**CTHT_0045300 (DNA-directed RNA polymerase subunit), Chaetomium thermophilum**

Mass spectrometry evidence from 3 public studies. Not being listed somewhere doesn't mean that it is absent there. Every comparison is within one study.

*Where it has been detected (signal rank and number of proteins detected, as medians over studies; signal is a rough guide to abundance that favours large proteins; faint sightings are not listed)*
cultured cells | rank 780 of 5000 (1 study)
mycelium | rank 1600 of 3700 (1 study)

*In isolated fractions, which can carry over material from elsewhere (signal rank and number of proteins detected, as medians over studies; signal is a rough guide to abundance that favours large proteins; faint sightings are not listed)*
cultured cells, high-molecular-weight SEC fractions | rank 710 of 3000 (1 study)